== COQ9, Ubiquinone biosynthesis protein COQ9, mitochondrial, Homo sapiens (entries 1 to 206 of 618) ==

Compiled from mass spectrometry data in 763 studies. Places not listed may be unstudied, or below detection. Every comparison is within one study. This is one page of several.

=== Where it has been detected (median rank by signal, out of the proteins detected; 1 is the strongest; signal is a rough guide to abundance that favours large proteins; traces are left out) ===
interventricular septum	#240 of 5400 (1 study)
skeletal muscle fibers	#180 of 2200 (7 studies, 120 to 600)
soleus muscle	#280 of 4700 (2 studies, 190 to 370)
right ventricle myocardium	#230 of 2600 (1 study)
left ventricle	#320 of 5000 (5 studies, 270 to 540)
left ventricle myocardium	#240 of 2700 (3 studies, 150 to 280)
type 2 skeletal muscle fibers	#200 of 1900 (1 study)
right atrial appendage	#360 of 3900 (1 study)
myocardium	#320 of 2800 (1 study)
type 1 skeletal muscle fibers	#280 of 1900 (1 study)
left atrium	#470 of 5300 (1 study)
occipital artery	#450 of 4200 (1 study)
muscle-tendon tissue	#380 of 3000 (1 study)
heart left ventricle	#400 of 3100 (5 studies, 240 to 410)
right atrium	#530 of 5200 (2 studies, 490 to 580)
jejunal enterocytes	#600 of 6200 (1 study)
MDA-MB-415 cells	#530 of 4000 (1 study)
mammary xenograft tumor (Homo sapiens with Mus musculus)	#750 of 8100 (1 study)
skeletal muscle	#440 of 2100 (17 studies, middle half 260 to 530)
kidney tubules	#700 of 5000 (1 study)
left atrial appendage	#470 of 2200 (1 study)
temporal artery	#690 of 4200 (1 study)
heart	#550 of 2400 (6 studies, 310 to 1500)
QH cells	#760 of 3500 (1 study)
cultured adipocytes	#1000 of 6000 (1 study)
Merkel cell carcinoma xenograft tumor (Homo sapiens with Mus musculus)	#1500 of 11000 (1 study)
colorectal cancer organoids	#1200 of 6200 (3 studies, 1200 to 1500)
colon goblet cells	#1200 of 6800 (1 study)
jejunal mucosa	#1300 of 6400 (1 study)
kidney cortex	#1100 of 4600 (2 studies, 740 to 1400)
kidney	#900 of 3100 (8 studies, middle half 770 to 1100)
liver spheroids	#980 of 3600 (2 studies, 640 to 1300)
endometrium	#1100 of 4000 (1 study)
glioblastoma primary cells	#950 of 3200 (1 study)
KM12SM cells	#1400 of 6700 (1 study)
hepatocyte spheroids	#1000 of 3200 (3 studies, 850 to 1300)
KM12C cells	#1500 of 6800 (1 study)
A549-ACE2 cells (Homo sapiens with Severe acute respiratory syndrome-related coronavirus)	#1300 of 5700 (1 study)
acute myeloid leukemia cells	#1200 of 4300 (1 study)
adipocytes	#1100 of 3700 (2 studies)
BE(2)-C cells	#1300 of 5400 (2 studies, 1100 to 1600)
skin tumor	#1500 of 6500 (1 study)
rectal cancer	#1200 of 4000 (1 study)
hepatocytes	#1100 of 3500 (7 studies, 780 to 1200)
primary hepatocytes	#1300 of 4900 (3 studies, 1100 to 2900)
subcutaneous adipose tissue	#1100 of 3100 (4 studies, 450 to 1400)
liver	#1300 of 4700 (21 studies, middle half 1100 to 1500)
SK-BR-3 cells	#1500 of 5600 (3 studies, 1100 to 3300)
colon organoids	#1700 of 7500 (1 study)
leukemic stem/progenitor cells	#1800 of 7800 (1 study)
kidney tubulointerstitium	#1700 of 6800 (1 study)
CA1 region of hippocampus	#1500 of 5300 (1 study)
HepaRG cells	#950 of 2200 (3 studies, 790 to 1100)
peripheral blood AML blasts	#1500 of 5500 (1 study)
mobilized peripheral blood CD34+ cells	#1900 of 8300 (1 study)
HCC1937 cells	#1300 of 4100 (1 study)
diffuse intrinsic pontine glioma cells	#1200 of 3300 (1 study)
endothelial colony forming cells	#1900 of 8300 (1 study)
AML cells	#1600 of 6000 (3 studies, 1400 to 3000)
transplanted colon organoids	#1500 of 4700 (1 study)
peripheral blood leukemia cells	#1600 of 5600 (3 studies, 1500 to 1900)
temporal cortex	#1500 of 4800 (2 studies, 1200 to 1800)
germinal vesicle oocytes	#1700 of 6000 (1 study)
colon submucosa/wall	#1200 of 3000 (1 study)
urinary bladder	#1500 of 4600 (1 study)
prefrontal cortex	#2000 of 8500 (1 study)
SW1463 cells	#2000 of 8600 (1 study)
H460 cells	#1500 of 4800 (2 studies, 1000 to 2000)
pheochromocytoma cells	#1300 of 3600 (1 study)
nasal mucosa	#1400 of 4000 (1 study)
premotor cortex	#1400 of 3700 (1 study)
colon	#1500 of 4300 (6 studies, 1100 to 1900)
intestine	#1100 of 2400 (2 studies, 850 to 1400)
EBC-1 cells	#1600 of 5000 (2 studies, 1000 to 2200)
vertebra bone marrow	#1700 of 5400 (1 study)
BT40 cells	#1600 of 4600 (1 study)
NCI-H292 cells	#1000 of 2000 (1 study)
TEX cells	#2000 of 6800 (1 study)
perirhinal cortex	#1700 of 4900 (1 study)
bone marrow plasma cells	#1700 of 4900 (2 studies, 1100 to 2300)
patient-derived tumoroids	#2000 of 6600 (1 study)
LNCaP cells	#1900 of 6300 (5 studies, 1300 to 3300)
skin fibroblasts	#2000 of 6700 (2 studies, 1100 to 2900)
peripheral blood leukocytes	#1600 of 4100 (1 study)
iPSC-derived astrocytes	#2000 of 6800 (3 studies, 1300 to 3900)
skull bone marrow	#1600 of 4300 (1 study)
MIA PaCa-2 cells	#1900 of 6100 (8 studies, middle half 1800 to 2200)
iPSC-derived cardiomyocytes	#1900 of 6100 (6 studies, 720 to 3600)
AML blasts	#1800 of 5000 (1 study)
Calu-3 cells	#2200 of 7400 (2 studies, 1800 to 2500)
prostate cancer organoids	#2100 of 7100 (1 study)
2-cell embryo	#2000 of 6100 (1 study)
visceral adipose tissue	#1200 of 2300 (3 studies, 980 to 1300)
CD4+ T cells	#2200 of 7700 (1 study)
Calu-3 cells (Homo sapiens with Severe acute respiratory syndrome coronavirus 2)	#2200 of 7400 (4 studies, 1600 to 3400)
cardiac organoids	#1900 of 5200 (2 studies)
NCI-H660 cells	#2500 of 9500 (1 study)
A431 cells	#2300 of 7900 (3 studies, 2000 to 3400)
OE33 cells	#1800 of 4600 (2 studies, 1200 to 2300)
prostate cancer cells	#2400 of 8400 (2 studies, 1200 to 3600)
HL-60 cells	#1900 of 5400 (3 studies, 1900 to 3700)
Ewing sarcoma xenograft tumors (Homo sapiens with Mus musculus)	#2000 of 5600 (1 study)
AMO-1 cells	#1900 of 5300 (1 study)
occipital cortex	#1700 of 3800 (1 study)
dermal microvascular endothelial cells	#2200 of 6700 (2 studies)
synovial membrane	#2200 of 7000 (1 study)
MCF10A cells	#2100 of 6000 (8 studies, middle half 1800 to 2300)
TT cells	#2500 of 8100 (1 study)
NBL-S cells	#1700 of 3900 (1 study)
22Rv1 cells	#2000 of 5100 (6 studies, 1000 to 3500)
colon mucosa	#1700 of 3700 (4 studies, 1300 to 2200)
ERα-CALUX cells	#1900 of 4700 (1 study)
LS1034 cells	#2400 of 7900 (1 study)
entorhinal cortex	#1900 of 4800 (1 study)
proximal tubular epithelial cells	#2200 of 6400 (1 study)
LGG275 astrocytoma cells	#2000 of 5300 (1 study)
adrenal gland	#2200 of 6300 (3 studies, 1100 to 2300)
HMy2.C1R cells	#2400 of 7700 (1 study)
KYSE-270 cells	#2500 of 8300 (1 study)
C3A cells	#1600 of 3400 (1 study)
brown adipocytes	#1500 of 3100 (1 study)
microglia	#2400 of 7200 (1 study)
differentiated neural progenitor cells	#2200 of 5900 (1 study)
A549-hACE2 cells	#2300 of 6700 (1 study)
MUTZ-3 cells	#1800 of 4200 (1 study)
valve interstitial cells	#2500 of 7600 (1 study)
stem cell-derived islets	#1900 of 4700 (1 study)
MAST109 cells	#2600 of 8700 (1 study)
cerebral cortex	#2100 of 5500 (4 studies, 1400 to 2500)
iPSC-derived cardiac cells	#2400 of 6800 (1 study)
CD34+ bone marrow cells	#1800 of 4100 (1 study)
ME-1 cells	#2200 of 5800 (1 study)
lung tumor	#2200 of 5900 (2 studies, 2000 to 2400)
colorectal adenoma	#2100 of 5200 (2 studies, 1800 to 2300)
A549-hACE2 cells (Homo sapiens with Severe acute respiratory syndrome coronavirus 2)	#2300 of 6700 (1 study)
SiHa cells (Homo sapiens with Human papillomavirus type 16)	#1800 of 3900 (1 study)
OV231 cells	#2500 of 7200 (1 study)
iPSC-derived macrophages	#2300 of 6400 (2 studies, 2200 to 2500)
SW620 cells	#2300 of 6500 (5 studies, 1100 to 4800)
intestinal epithelial cell monolayers	#2200 of 5500 (1 study)
colorectal tumor	#2100 of 5100 (4 studies, 2000 to 4100)
pelvis bone marrow	#2200 of 5500 (1 study)
OCI-AML3 cells	#2000 of 4500 (2 studies, 1500 to 2400)
Mast97 cells	#2800 of 8700 (1 study)
granulosa cells	#1700 of 3400 (3 studies, 1600 to 1800)
Ishikawa cells	#2200 of 5400 (2 studies, 1200 to 3100)
breast	#2100 of 5000 (2 studies, 1600 to 2600)
mitral valve	#1600 of 3000 (1 study)
enteroids	#2400 of 6300 (1 study)
exocrine pancreas	#2300 of 5800 (2 studies, 2000 to 2600)
H1975 cells	#1700 of 3000 (1 study)
SK-N-BE(2) cells	#2500 of 6600 (2 studies, 2400 to 2500)
thyroid gland	#1900 of 4000 (1 study)
ileum	#1800 of 3500 (1 study)
cerebellum	#1900 of 3700 (5 studies, 1100 to 2500)
PLB-985 cells	#2300 of 5900 (1 study)
PC-3 cells	#2600 of 7500 (5 studies, 1300 to 3700)
bone marrow leukemic blasts	#1400 of 2200 (1 study)
intestinal organoid monolayers (Homo sapiens with microbial community)	#2400 of 6300 (1 study)
ovarian tumor	#2600 of 7300 (3 studies, 2000 to 2800)
A431/CCKBR cells	#1800 of 3500 (1 study)
hippocampus	#2000 of 4200 (3 studies, 1400 to 2300)
RH36 cells	#2000 of 4300 (1 study)
KCNR cells	#2900 of 8700 (1 study)
MCF7 and T47D cells	#2700 of 7400 (1 study)
pancreas	#2500 of 6200 (3 studies, 2500 to 3100)
BT-20 cells	#2500 of 6000 (2 studies, 1200 to 3700)
liver metastasis	#2700 of 7000 (1 study)
pelvis	#2300 of 5400 (1 study)
293T cells (Homo sapiens with Severe acute respiratory syndrome coronavirus 2)	#2800 of 7600 (1 study)
293T cells	#2800 of 7600 (1 study)
differentiated neurons	#1800 of 3200 (1 study)
MEG-01 cells	#2700 of 7300 (2 studies)
HepG2 cells	#2600 of 6400 (16 studies, middle half 2000 to 3100)
brain	#2200 of 4900 (4 studies, 1800 to 2900)
prostate tumor orthograft (Homo sapiens with Mus musculus)	#1700 of 3000 (1 study)
monocyte-derived macrophages	#2400 of 5700 (5 studies, 2100 to 3500)
LS180 cells	#3300 of 11000 (1 study)
patient-derived glioblastoma cells	#2100 of 4100 (1 study)
iPSC-derived microglia	#2600 of 6500 (1 study)
renal proximal tubular epithelial cells	#2600 of 6400 (1 study)
Caco-2 cells (Homo sapiens with Severe acute respiratory syndrome coronavirus 2)	#2300 of 5100 (4 studies, 1900 to 2800)
SEM cells	#2900 of 8100 (1 study)
MDA-MB-468 cells	#2200 of 4800 (4 studies, 1800 to 2900)
white matter	#2400 of 5200 (2 studies, 2100 to 2600)
lymphoma cell lines	#3100 of 9100 (1 study)
bile duct	#2200 of 4600 (1 study)
T47D cells	#2500 of 5700 (4 studies, 2100 to 3700)
VCaP cells	#2600 of 6300 (2 studies, 2100 to 3200)
Huh7 xenograft tumor (Homo sapiens with Mus musculus)	#2200 of 4400 (1 study)
keratinocytes	#2200 of 4300 (1 study)
OCI-AML2 cells	#2600 of 6100 (1 study)
HepAD38 cells	#2200 of 4400 (1 study)
gastric cancer cell lines	#2900 of 7500 (1 study)
pancreatic cancer cell lines	#2000 of 3500 (1 study)
frontal cortex	#2100 of 3900 (4 studies, 600 to 3200)
imBMEP-A cells	#2000 of 3500 (1 study)
SH-SY5Y cells	#2900 of 7500 (11 studies, middle half 2500 to 3300)
medulloblastoma	#2900 of 7700 (2 studies, 2400 to 3500)
PNT1A cells	#2400 of 5300 (1 study)
renal proximal tubular epithelial cells (Homo sapiens with BK polyomavirus)	#2700 of 6400 (1 study)
head and neck squamous cell carcinoma tumor	#3200 of 9200 (1 study)
pancreatic cancer cells	#2800 of 7000 (2 studies, 1400 to 4300)
stem cell-derived cardiomyocyte aggregates	#2100 of 4000 (1 study)
cervical squamous cell carcinoma cells	#2700 of 6300 (1 study)
A549 cells (Homo sapiens with Influenza A virus)	#3100 of 8600 (3 studies, 2600 to 3700)